**Homo sapiens Syntaxin-binding protein 2 (STXBP2) [Q15833] (entries 1 to 255 of 767)**

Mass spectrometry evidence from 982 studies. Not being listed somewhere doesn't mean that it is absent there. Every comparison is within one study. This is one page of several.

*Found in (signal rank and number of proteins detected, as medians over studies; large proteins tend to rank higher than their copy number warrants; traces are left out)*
monocytes (Homo sapiens with Zika virus)	no. 110 of 2800 (1 study)
blood platelets	no. 98 of 1900 (3 studies, 95 to 180)
adipose tissue mast cells	no. 120 of 3000 (1 study)
platelets	no. 130 of 3100 (7 studies, 100 to 360)
circulating osteoprogenitor cells	no. 140 of 2900 (1 study)
skin mast cells	no. 150 of 2900 (1 study)
skin-derived mast cells	no. 180 of 4100 (1 study)
cerebral thrombus	no. 120 of 530 (1 study)
oocytes	no. 230 of 1900 (1 study)
induced hepatocytes	no. 400 of 5900 (1 study)
mature monocyte-derived dendritic cells (Homo sapiens with human herpesvirus 1)	no. 330 of 3800 (1 study)
low-density neutrophils	no. 330 of 3200 (1 study)
monocyte-derived mature dendritic cells (Homo sapiens with Human alphaherpesvirus 1)	no. 370 of 3900 (1 study)
peripheral blood mononuclear cells	no. 540 of 5900 (5 studies, 360 to 1400)
mature monocyte-derived dendritic cells (Homo sapiens with human herpesvirus 2)	no. 430 of 3800 (1 study)
monocyte-derived mature dendritic cells (Homo sapiens with Human alphaherpesvirus 2)	no. 440 of 3900 (1 study)
mature monocyte-derived dendritic cells	no. 460 of 3800 (1 study)
monocytes	no. 400 of 2900 (4 studies, 130 to 520)
intermediate monocytes	no. 480 of 4100 (1 study)
tonsil	no. 540 of 5000 (1 study)
2-cell embryo	no. 600 of 6100 (1 study)
monocyte-derived mature dendritic cells	no. 490 of 3900 (1 study)
organotypic epidermis	no. 650 of 6700 (1 study)
Mono-Mac-6 cells	no. 620 of 6000 (1 study)
macrophages	no. 480 of 3600 (2 studies, 300 to 670)
germinal vesicle oocytes	no. 640 of 6000 (1 study)
neutrophils	no. 440 of 2900 (5 studies, 260 to 850)
microglia	no. 720 of 7200 (1 study)
placenta barrier model	no. 730 of 7000 (1 study)
monocyte-derived macrophages	no. 560 of 3900 (10 studies, middle half 470 to 720)
blood neutrophils	no. 530 of 3500 (10 studies, middle half 400 to 610)
peripheral blood AML blasts	no. 670 of 5500 (1 study)
MM6 cells	no. 710 of 5900 (1 study)
hepatocyte-like cells	no. 520 of 3300 (1 study)
metastatic pancreatic ductal adenocarcinoma tumor	no. 770 of 7000 (1 study)
peripheral blood leukemia cells	no. 720 of 5600 (3 studies, 650 to 790)
blastocyst	no. 750 of 5800 (1 study)
thyroid	no. 440 of 1900 (1 study)
luminal progenitor cells	no. 770 of 5800 (1 study)
SET-2 cells	no. 780 of 5900 (1 study)
CD34+ hematopoietic stem/progenitor cells	no. 860 of 7000 (1 study)
UT-7 cells	no. 790 of 5900 (1 study)
blood	no. 620 of 3400 (1 study)
monocyte-derived dendritic cells	no. 490 of 2100 (1 study)
leukocytes	no. 320 of 880 (1 study)
ovarian clear cell carcinoma cells	no. 840 of 6100 (1 study)
NB4 cells	no. 760 of 4900 (2 studies, 430 to 1100)
urothelial cells (Homo sapiens with BK polyomavirus)	no. 940 of 7500 (1 study)
urothelial cells	no. 950 of 7500 (1 study)
3D intestinal model	no. 360 of 1100 (1 study)
renal proximal tubular epithelial cells	no. 970 of 7500 (1 study)
iPSC-derived macrophages	no. 750 of 4500 (4 studies, 580 to 990)
cervical squamous cell carcinoma cells	no. 910 of 6300 (1 study)
iPSC-derived microglia	no. 790 of 4800 (4 studies, 610 to 900)
testis	no. 870 of 5700 (1 study)
AML blasts	no. 900 of 5800 (2 studies, 640 to 1200)
THP-1 cells (Homo sapiens with Semliki Forest virus)	no. 830 of 4900 (1 study)
trophoblast stem cells	no. 870 of 5200 (2 studies, 620 to 1100)
BxPC-3 cells	no. 700 of 3300 (3 studies, 700 to 1500)
renal proximal tubular epithelial cells (Homo sapiens with BK polyomavirus)	no. 1100 of 7500 (1 study)
LS1034 cells	no. 1100 of 7900 (1 study)
cultured breast cell line	no. 1000 of 6900 (1 study)
MV4-11 cells	no. 980 of 6300 (6 studies, 810 to 1500)
SeAx cells	no. 720 of 3500 (1 study)
proximal tubular epithelial cells	no. 1000 of 6400 (1 study)
SKM-1 cells	no. 970 of 6000 (1 study)
LS180 cells	no. 1300 of 11000 (1 study)
ML-2 cells	no. 960 of 5800 (1 study)
patient-derived tumoroids	no. 1000 of 6600 (1 study)
bronchial epithelial cells (Homo sapiens with Severe acute respiratory syndrome coronavirus 2)	no. 930 of 5400 (1 study)
NCI-H929 cells	no. 1200 of 8500 (1 study)
bronchial epithelial cells (Homo sapiens with Severe acute respiratory syndrome-related coronavirus)	no. 950 of 5400 (1 study)
SIG-M5 cells	no. 990 of 5800 (1 study)
HCC827 cells	no. 870 of 4500 (2 studies, 580 to 1200)
pancreatic duct-like organoids	no. 930 of 5200 (2 studies, 720 to 1100)
mammary epithelial and breast cancer cell lines	no. 860 of 4300 (1 study)
NUGC-4 cells	no. 640 of 2300 (1 study)
uterine fluid	no. 650 of 2400 (1 study)
HEL92.1.7 cells	no. 1000 of 5800 (1 study)
low-grade serous ovarian carcinoma cell lines	no. 990 of 5500 (1 study)
THP-1 macrophages	no. 930 of 4800 (9 studies, middle half 730 to 1300)
occipital artery	no. 880 of 4200 (1 study)
SU.86.86 cells	no. 1200 of 7900 (1 study)
kidney cortex	no. 930 of 4600 (2 studies, 730 to 1100)
H460 cells	no. 1100 of 6500 (1 study)
THP-1 cells	no. 910 of 4400 (19 studies, middle half 800 to 1200)
3D intestinal model (Homo sapiens with Entamoeba histolytica)	no. 480 of 1200 (1 study)
epithelium overlying fibroblastic foci	no. 700 of 2500 (1 study)
nasal mucosa	no. 880 of 4000 (1 study)
MCF7 and T47D cells	no. 1200 of 7400 (1 study)
HEK293 Flp-In cells	no. 1300 of 8400 (1 study)
Panc 10.05 cells	no. 1000 of 5500 (1 study)
esophagus	no. 1100 of 5800 (3 studies, 690 to 1500)
OCI-AML5 cells	no. 1100 of 5900 (1 study)
OCI-AML3 cells	no. 940 of 4300 (3 studies, 860 to 1500)
kidney tubulointerstitium	no. 1200 of 6800 (1 study)
intestinal epithelial cell monolayers	no. 1100 of 5500 (1 study)
semen	no. 610 of 1800 (1 study)
OCI-AML2 cells	no. 1100 of 5200 (2 studies, 1000 to 1100)
intervertebral disc (Homo sapiens with Mycobacterium tuberculosis)	no. 540 of 1400 (1 study)
OCI-Ly1 cells	no. 1300 of 7900 (1 study)
CD4+ CAR-T cells	no. 1100 of 5100 (1 study)
breast milk	no. 320 of 460 (1 study)
drain fluid	no. 580 of 1500 (1 study)
pelvis bone marrow	no. 1100 of 5500 (1 study)
PL-21 cells	no. 1200 of 5700 (1 study)
intestinal organoid monolayers (Homo sapiens with microbial community)	no. 1200 of 6300 (1 study)
sputum	no. 720 of 2200 (2 studies, 220 to 1200)
acute myeloid leukemia cells	no. 1000 of 4300 (1 study)
SKOV3-IP1 cells	no. 1200 of 6300 (1 study)
retinal pigment epithelium	no. 1300 of 7100 (1 study)
NALM-6 cells	no. 1400 of 8100 (1 study)
Caco-2 cells	no. 1100 of 4900 (6 studies, 540 to 2000)
pancreatic tumor	no. 1400 of 7600 (3 studies, 610 to 1700)
PLB-985 cells	no. 1200 of 5900 (1 study)
HCCLM3 cells	no. 1200 of 5800 (1 study)
PC-3 cells	no. 1200 of 5800 (10 studies, middle half 1000 to 1600)
CD34+ bone marrow cells	no. 1000 of 4100 (1 study)
KM12L4a cells	no. 1200 of 5600 (1 study)
Caco-2 cells (Homo sapiens with Severe acute respiratory syndrome coronavirus 2)	no. 1100 of 5100 (4 studies, 810 to 1300)
intervertebral disc	no. 600 of 1400 (1 study)
OECM-1 cells	no. 1300 of 6700 (1 study)
enteroids	no. 1300 of 6300 (1 study)
MFM223 and MDA-MB-231 cells	no. 1400 of 6900 (1 study)
frontal cortex	no. 1200 of 5100 (2 studies, 240 to 2100)
RC-K8 cells	no. 1500 of 7800 (1 study)
TT cells	no. 1500 of 8100 (1 study)
kidney tubules	no. 1200 of 5000 (1 study)
tumor	no. 1300 of 6200 (1 study)
spleen	no. 940 of 3200 (1 study)
THP-1 macrophages (Homo sapiens with Vaccinia virus)	no. 1400 of 7200 (1 study)
skin organoid epidermis	no. 1400 of 7100 (1 study)
EOL-1 cells	no. 1300 of 5900 (1 study)
lymph node	no. 750 of 2000 (1 study)
GP2d cells	no. 1300 of 6200 (1 study)
LX-2 cells	no. 1400 of 7300 (2 studies, 690 to 2200)
lung	no. 1200 of 4700 (7 studies, 530 to 1600)
HL-60 cells	no. 1100 of 4600 (6 studies, 690 to 1400)
bone marrow leukemic blasts	no. 780 of 2200 (1 study)
leukemic stem/progenitor cells	no. 1500 of 7800 (1 study)
lymphoblastoid cells	no. 1000 of 3600 (2 studies, 800 to 1200)
Calu-3 cells (Homo sapiens with Severe acute respiratory syndrome coronavirus 2)	no. 1500 of 7400 (4 studies, 1000 to 2000)
placental villi (Homo sapiens with Zika virus)	no. 970 of 3200 (1 study)
CD4+CCR6+ T cells	no. 1200 of 5000 (1 study)
OV81.2 cells	no. 1500 of 7200 (1 study)
AGS cells	no. 1300 of 5300 (3 studies, 670 to 1300)
kidney tubular epithelial cells	no. 1700 of 9200 (1 study)
MUTZ-3 cells	no. 1100 of 4200 (1 study)
LNCaP AI cells	no. 1400 of 6700 (1 study)
RPMI-8226 cells	no. 1400 of 6200 (2 studies, 790 to 2000)
SW1990 cells	no. 1500 of 7000 (1 study)
PSN1 cells	no. 1700 of 8900 (1 study)
Flp-In 293 cells	no. 1600 of 7700 (1 study)
OVCAR-8 cells	no. 1400 of 6000 (3 studies, 1400 to 1900)
Hep3B2.1-7 cells	no. 1500 of 6600 (1 study)
HFFF2 cells (Homo sapiens with Human betaherpesvirus 5)	no. 1500 of 6800 (1 study)
AsPC-1 cells	no. 1100 of 4000 (3 studies, 950 to 1300)
CD8+ T cell clones	no. 960 of 2800 (1 study)
cultured cancer cells	no. 1700 of 8300 (1 study)
tumor interstitial fluid	no. 860 of 2200 (1 study)
MOLM-13 cells	no. 1300 of 4800 (4 studies, 1000 to 2300)
ABC-1 cells	no. 1100 of 3300 (1 study)
pelvis	no. 1400 of 5400 (1 study)
SCaBER cells	no. 1300 of 5400 (1 study)
COR-L24 cells	no. 1700 of 8500 (1 study)
vertebra	no. 1400 of 5700 (1 study)
low-grade serous ovarian cancer cells	no. 1100 of 3400 (1 study)
BJ fibroblasts	no. 920 of 2500 (1 study)
A-498 cells	no. 1400 of 5300 (2 studies, 750 to 2000)
placental villi	no. 1000 of 3200 (1 study)
KM12C cells	no. 1500 of 6800 (1 study)
LM3 cells	no. 1300 of 5300 (1 study)
KYSE-270 cells	no. 1700 of 8300 (1 study)
UPMM3 cells	no. 1100 of 3200 (1 study)
JeKo-1 cells	no. 1400 of 5500 (1 study)
thrombus	no. 790 of 1800 (2 studies, 280 to 1300)
OE19 cells	no. 1100 of 3200 (1 study)
N/TERT keratinocytes	no. 1300 of 4700 (1 study)
3D bone model	no. 1100 of 3300 (1 study)
small airway	no. 960 of 2600 (1 study)
honeycomb cyst airway	no. 1100 of 3500 (1 study)
endothelial cells	no. 1200 of 4300 (1 study)
tumor-associated macrophages	no. 1300 of 4700 (2 studies, 480 to 2100)
pancreatic stroma	no. 840 of 2000 (1 study)
endometrium	no. 1200 of 4000 (1 study)
PEO1 cells	no. 1500 of 6300 (1 study)
surgical drain fluid	no. 780 of 1700 (1 study)
sperm	no. 1100 of 3300 (8 studies, middle half 770 to 1400)
bronchial epithelial cells	no. 1300 of 4600 (2 studies, 960 to 1600)
A1847 cells	no. 1300 of 4400 (1 study)
hepatic progenitor cells	no. 1100 of 3400 (1 study)
SEM cells	no. 1700 of 8100 (1 study)
MOLT-16 cells	no. 1100 of 3400 (1 study)
MEG-01 cells	no. 1600 of 7300 (2 studies, 1500 to 1800)
NCI-H660 cells	no. 1900 of 9500 (1 study)
liver metastasis	no. 1600 of 7000 (1 study)
K562 cells	no. 1500 of 5900 (24 studies, middle half 990 to 1600)
head and neck squamous cell carcinoma tumor	no. 1900 of 9200 (1 study)
SD-1 cells	no. 1500 of 5700 (1 study)
CD4+ T cells	no. 1700 of 7700 (3 studies, 1600 to 2200)
vertebra bone marrow	no. 1400 of 5400 (1 study)
white matter	no. 1300 of 4100 (2 studies, 370 to 2200)
peripheral blood leukocytes	no. 1300 of 4100 (1 study)
RCC4 cells	no. 1600 of 6300 (1 study)
pleura	no. 1500 of 5500 (1 study)
DLD-1 cells	no. 1300 of 4200 (8 studies, middle half 1100 to 1900)
KG-1 cells	no. 1500 of 6000 (1 study)
HaCaT cells	no. 1500 of 5800 (5 studies, 1200 to 1900)
HK-2 cells (Homo sapiens with Severe acute respiratory syndrome coronavirus 2)	no. 1300 of 4300 (1 study)
lung tumor	no. 1400 of 4700 (5 studies, 620 to 2100)
prostate tumor orthograft (Homo sapiens with Mus musculus)	no. 1100 of 3000 (1 study)
OV231 cells	no. 1700 of 7200 (1 study)
CD8+ CAR-T cells	no. 1600 of 6400 (1 study)
HPAF-II cells	no. 1100 of 2700 (3 studies, 870 to 1800)
bone marrow plasma cells	no. 1400 of 4900 (2 studies, 560 to 2300)
Calu-3 cells	no. 1800 of 7400 (2 studies, 1500 to 2000)
Ishikawa cells	no. 1500 of 5400 (2 studies, 1200 to 1800)
T cells	no. 1300 of 3700 (7 studies, 940 to 1800)
jejunal enterocytes	no. 1600 of 6200 (1 study)
A431 cells	no. 1800 of 7900 (3 studies, 1800 to 2200)
mobilized peripheral blood CD34+ cells	no. 1900 of 8300 (1 study)
H226 cells	no. 1200 of 3100 (1 study)
NCI-H1975 cells	no. 1500 of 5500 (2 studies, 1100 to 2000)
NCI-H292 cells	no. 930 of 2000 (1 study)
SiHa cells (Homo sapiens with Human papillomavirus type 16)	no. 1300 of 3900 (1 study)
HCT116 cells	no. 1600 of 5600 (30 studies, middle half 1300 to 2000)
temporal cortex	no. 1500 of 5300 (1 study)
H292 cells	no. 860 of 1700 (1 study)
reticulocytes	no. 720 of 1200 (1 study)
KM12SM cells	no. 1700 of 6700 (1 study)
NCI-H1568 cells	no. 1800 of 7200 (1 study)
SK-MEL-28 cells	no. 1800 of 7000 (2 studies, 1300 to 2200)
UPMM2 cells	no. 1200 of 3000 (1 study)
sonicate fluid	no. 1100 of 2700 (1 study)
BT-20 cells	no. 1600 of 6000 (2 studies, 1600 to 1700)
Jurkat cells	no. 1700 of 6300 (16 studies, middle half 1600 to 2100)
A549 cells (Homo sapiens with Simian adenovirus Y25 with Severe acute respiratory syndrome coronavirus 2)	no. 1700 of 6400 (1 study)
DU145 cells	no. 1700 of 6200 (2 studies, 1200 to 2200)
kidney	no. 1200 of 3200 (7 studies, 900 to 1900)
colorectal cancer organoids	no. 1700 of 6200 (3 studies, 1300 to 2200)
colon goblet cells	no. 1800 of 6800 (1 study)
ovarian tumor	no. 1900 of 7300 (3 studies, 1600 to 2500)
A549-hACE2 cells	no. 1800 of 6700 (1 study)
THP-1 cells (Homo sapiens with Mycobacterium marinum)	no. 1200 of 3100 (1 study)
prostate cancer organoids	no. 1800 of 7100 (1 study)
bladder cancer cell lines	no. 1500 of 4900 (1 study)
bronchoalveolar lavage fluid	no. 970 of 2000 (3 studies, 490 to 1200)
SK-OV-3 cells	no. 1500 of 4400 (4 studies, 750 to 1700)
colon	no. 1500 of 4400 (6 studies, 770 to 2700)
KG-1a cells	no. 1700 of 6000 (1 study)
gastric cancer cell lines	no. 1900 of 7500 (1 study)
memory T cells	no. 1600 of 5500 (1 study)
SiHa cells	no. 840 of 1400 (1 study)
Huh7 cells	no. 1900 of 7300 (10 studies, middle half 1600 to 2600)
pancreatic islets	no. 1700 of 5800 (2 studies, 1000 to 2400)